Homo sapiens HBD, Hemoglobin subunit delta [P02042] (entries 1 to 182 of 364)

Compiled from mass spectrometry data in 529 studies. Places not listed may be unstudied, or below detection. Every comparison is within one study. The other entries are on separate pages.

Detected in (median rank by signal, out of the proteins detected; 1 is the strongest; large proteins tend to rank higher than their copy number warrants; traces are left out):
reticulocytes [rank 3 of 1200 (1 study)]
anus [rank 5 of 2600 (1 study)]
ovary [rank 5 of 2300 (1 study)]
bone marrow reticulocytes [rank 5 of 1700 (1 study)]
infected red blood cells (Plasmodium falciparum with Homo sapiens) [rank 6 of 1900 (1 study)]
adrenal gland [rank 11 of 6300 (3 studies, 4 to 440)]
seminal vesicle [rank 6 of 1800 (1 study)]
vertebra [rank 11 of 5700 (1 study)]
mobilized peripheral blood CD34+ cells [rank 14 of 8300 (1 study)]
red blood cells [rank 4 of 480 (8 studies, middle half 3 to 10)]
occipital cortex [rank 11 of 3800 (1 study)]
parietal cortex [rank 11 of 3700 (1 study)]
thyroid [rank 8 of 2000 (2 studies, 4 to 13)]
cerebral arteries [rank 4 of 430 (1 study)]
pelvis [rank 15 of 5400 (1 study)]
medulla oblongata [rank 11 of 2900 (1 study)]
bile duct [rank 12 of 2800 (2 studies, 6 to 17)]
blood [rank 7 of 950 (3 studies, 6 to 12)]
skull bone marrow [rank 16 of 4300 (1 study)]
brain capillary [rank 5 of 390 (1 study)]
drain fluid [rank 10 of 1500 (1 study)]
mural thrombus [rank 14 of 1700 (1 study)]
skull [rank 22 of 4200 (2 studies, 5 to 39)]
pelvis bone marrow [rank 26 of 5500 (1 study)]
temporal lobe [rank 22 of 3800 (1 study)]
adrenal medulla [rank 18 of 2400 (1 study)]
vertebral bone [rank 7 of 360 (1 study)]
appendix [rank 17 of 2000 (1 study)]
leukemic stem/progenitor cells [rank 35 of 7800 (1 study)]
medulloblastoma tumor [rank 37 of 8300 (1 study)]
vertebra bone marrow [rank 30 of 5400 (1 study)]
medulloblastoma [rank 40 of 7700 (2 studies, 32 to 49)]
lung [rank 25 of 2900 (10 studies, middle half 12 to 160)]
meninges [rank 28 of 3100 (1 study)]
endometrium [rank 32 of 4000 (1 study)]
trigeminal ganglion [rank 25 of 2300 (1 study)]
myocardium [rank 29 of 2800 (1 study)]
lung alveoli [rank 23 of 1700 (1 study)]
subcutaneous adipose tissue [rank 32 of 3100 (4 studies, 6 to 46)]
breast [rank 35 of 2600 (5 studies, 14 to 880)]
pleura [rank 54 of 5500 (1 study)]
surgical drain fluid [rank 31 of 1700 (1 study)]
aortic valve [rank 49 of 3800 (1 study)]
amnion [rank 40 of 2100 (1 study)]
lymph node perfusate [rank 35 of 1500 (1 study)]
thyroid gland [rank 58 of 4000 (3 studies, 34 to 490)]
abdominal aorta [rank 23 of 600 (1 study)]
glioblastoma [rank 44 of 2000 (4 studies, 5 to 120)]
sonicate fluid [rank 44 of 1900 (2 studies, 8 to 79)]
liver metastasis [rank 86 of 7000 (1 study)]
peripheral blood AML blasts [rank 78 of 5500 (1 study)]
paraganglioma [rank 62 of 3500 (1 study)]
rectal cancer [rank 69 of 4000 (1 study)]
jaw bone [rank 15 of 190 (1 study)]
lung tumor [rank 77 of 4700 (5 studies, 17 to 720)]
urinary bladder [rank 80 of 4600 (1 study)]
blood neutrophils [rank 66 of 3100 (5 studies, 14 to 3300)]
temporal cortex [rank 88 of 5300 (1 study)]
intervertebral disc (Homo sapiens with Mycobacterium tuberculosis) [rank 46 of 1400 (1 study)]
cerebellum [rank 76 of 3800 (3 studies, 18 to 250)]
jejunal mucosa [rank 100 of 6400 (1 study)]
high-grade glioma [rank 74 of 3500 (2 studies, 28 to 120)]
thrombus [rank 55 of 1800 (2 studies, 3 to 110)]
placenta [rank 54 of 1600 (3 studies, 5 to 98)]
vertebral bone marrow [rank 39 of 760 (1 study)]
glioblastoma tumor [rank 79 of 3100 (1 study)]
tonsil [rank 85 of 3600 (2 studies, 3 to 170)]
ileum [rank 85 of 3500 (1 study)]
gingival crevicular fluid (Homo sapiens with microbial community) [rank 71 of 2500 (1 study)]
sural nerve [rank 44 of 920 (1 study)]
intervertebral disc [rank 40 of 750 (2 studies, 17 to 64)]
gingiva [rank 58 of 1400 (1 study)]
lymph node [rank 71 of 2000 (1 study)]
gingival crevicular fluid [rank 48 of 880 (1 study)]
colon [rank 110 of 4300 (8 studies, middle half 44 to 320)]
colorectal adenoma [rank 120 of 5200 (2 studies, 82 to 170)]
wound fluid [rank 49 of 750 (1 study)]
colorectal tumor [rank 120 of 4000 (5 studies, 42 to 310)]
epithelium overlying fibroblastic foci [rank 91 of 2500 (1 study)]
meningioma [rank 50 of 760 (2 studies, 35 to 65)]
visceral adipose tissue [rank 88 of 2300 (3 studies, 7 to 160)]
colon mucosa [rank 110 of 3300 (3 studies, 81 to 240)]
dental pulp [rank 55 of 870 (1 study)]
colon submucosa/wall [rank 100 of 3000 (1 study)]
esophagus [rank 110 of 3400 (5 studies, 65 to 530)]
brain [rank 140 of 4300 (6 studies, 9 to 490)]
lung adenocarcinoma [rank 150 of 4800 (2 studies, 50 to 240)]
type 1 skeletal muscle fibers [rank 96 of 1900 (1 study)]
mammary gland [rank 70 of 950 (1 study)]
liver [rank 160 of 4700 (20 studies, middle half 35 to 260)]
frontal cortex [rank 140 of 3500 (6 studies, 20 to 420)]
left atrium [rank 170 of 5300 (1 study)]
soleus muscle [rank 160 of 4700 (2 studies, 100 to 220)]
dermis [rank 120 of 2300 (3 studies, 8 to 140)]
kidney tubules [rank 180 of 5000 (1 study)]
type 2 skeletal muscle fibers [rank 110 of 1900 (1 study)]
carotid artery [rank 92 of 1200 (2 studies, 29 to 150)]
alveoli [rank 99 of 1400 (1 study)]
intestine [rank 130 of 2400 (2 studies, 29 to 230)]
femoral artery [rank 160 of 3600 (1 study)]
outer annulus fibrosus [rank 100 of 1500 (1 study)]
lens [rank 86 of 980 (1 study)]
uterine fluid [rank 140 of 2400 (1 study)]
skeletal muscle [rank 120 of 2000 (16 studies, middle half 91 to 170)]
spleen [rank 160 of 3200 (1 study)]
carotid atherosclerotic plaque [rank 160 of 3000 (2 studies, 130 to 190)]
nasal secretions [rank 110 of 1400 (1 study)]
peritoneum [rank 52 of 320 (1 study)]
pancreatic tumor [rank 210 of 5100 (4 studies, 140 to 770)]
synovial membrane [rank 240 of 7000 (1 study)]
kidney perfusate [rank 52 of 310 (1 study)]
mature scar [rank 110 of 1400 (1 study)]
lung airway cells [rank 120 of 1500 (1 study)]
placental villi (Homo sapiens with Zika virus) [rank 170 of 3200 (1 study)]
jejunal enterocytes [rank 250 of 6200 (1 study)]
skin [rank 160 of 2400 (14 studies, middle half 110 to 390)]
leukocytes [rank 100 of 880 (1 study)]
sensorimotor cortex [rank 190 of 3200 (1 study)]
ovarian tumor [rank 290 of 7300 (3 studies, 50 to 370)]
kidney stone [rank 69 of 400 (1 study)]
right atrial appendage [rank 220 of 3900 (1 study)]
hippocampus [rank 230 of 4100 (3 studies, 140 to 500)]
middle temporal gyrus [rank 210 of 3200 (1 study)]
placental villi [rank 220 of 3200 (1 study)]
fibroblastic foci [rank 170 of 2000 (2 studies, 120 to 230)]
glomerulus [rank 150 of 1400 (5 studies, 45 to 440)]
melanoma [rank 320 of 6100 (2 studies, 140 to 490)]
infrarenal aorta [rank 200 of 2300 (1 study)]
peripheral blood leukemia cells [rank 310 of 5600 (3 studies, 120 to 420)]
dorsolateral prefrontal cortex [rank 220 of 2800 (1 study)]
follicular fluid [rank 100 of 590 (2 studies, 70 to 140)]
AML blasts [rank 300 of 5000 (1 study)]
motor cortex [rank 240 of 3000 (1 study)]
glomeruli [rank 120 of 790 (5 studies, 16 to 240)]
temporal artery [rank 280 of 4200 (1 study)]
amygdala [rank 180 of 1700 (1 study)]
oral squamous cell carcinoma [rank 310 of 4600 (1 study)]
retina [rank 300 of 4100 (2 studies, 25 to 570)]
heart [rank 260 of 3100 (4 studies, 5 to 560)]
gastric tumor tissue immune cells [rank 190 of 1600 (1 study)]
Burkitt lymphoma tumor [rank 330 of 4900 (1 study)]
mitral valve [rank 210 of 1900 (2 studies, 150 to 260)]
white matter [rank 220 of 2000 (6 studies, 110 to 750)]
honeycomb cyst airway [rank 290 of 3500 (1 study)]
occipital artery [rank 330 of 4200 (1 study)]
intracranial artery [rank 100 of 420 (1 study)]
synovial fluid [rank 91 of 310 (1 study)]
pancreas [rank 310 of 3600 (6 studies, 140 to 1600)]
IVF culture medium [rank 49 of 88 (1 study)]
metastatic tumor [rank 250 of 2100 (1 study)]
duodenum [rank 200 of 1300 (2 studies, 100 to 290)]
prostate [rank 270 of 2500 (5 studies, 9 to 470)]
pancreatic stroma [rank 250 of 2000 (1 study)]
cerebrospinal fluid [rank 160 of 800 (12 studies, middle half 89 to 320)]
right atrium [rank 420 of 5200 (2 studies, 200 to 640)]
pancreatic neuroendocrine neoplasm [rank 490 of 7000 (1 study)]
bronchoalveolar lavage fluid [rank 250 of 1900 (4 studies, 100 to 320)]
esophageal epithelium [rank 300 of 2500 (1 study)]
chronic lymphocytic leukemia cells [rank 350 of 3400 (2 studies, 350 to 360)]
breast tumor [rank 340 of 3100 (8 studies, middle half 180 to 740)]
annulus fibrosus [rank 61 of 100 (1 study)]
substantia nigra [rank 350 of 3200 (4 studies, 160 to 1000)]
oral squamous cell carcinoma tissue [rank 270 of 1700 (1 study)]
skeletal muscle fibers [rank 310 of 2300 (6 studies, 35 to 540)]
inner annulus fibrosus [rank 210 of 970 (1 study)]
NP/inner annulus fibrosus [rank 210 of 990 (1 study)]
coronary artery [rank 200 of 880 (1 study)]
pancreatic tumor stroma [rank 300 of 1900 (1 study)]
lymph [rank 110 of 250 (1 study)]
cerebral cortex [rank 520 of 5500 (5 studies, 160 to 700)]
nucleus pulposus [rank 210 of 830 (1 study)]
kidney tubulointerstitium [rank 600 of 6800 (1 study)]
bone marrow plasma cells [rank 510 of 4900 (2 studies, 71 to 950)]
cerebral thrombus [rank 170 of 530 (1 study)]
tumor interstitial fluid [rank 280 of 1400 (2 studies, 120 to 440)]
semen [rank 320 of 1800 (1 study)]
metastatic pancreatic ductal adenocarcinoma tumor [rank 640 of 7000 (1 study)]
tooth dentine [rank 83 of 120 (1 study)]
kidney [rank 400 of 2700 (10 studies, middle half 79 to 880)]
blood plasma [rank 150 of 360 (52 studies, middle half 100 to 190)]
dermal interstitial fluid [rank 290 of 1300 (1 study)]
muscle-tendon tissue [rank 460 of 3000 (1 study)]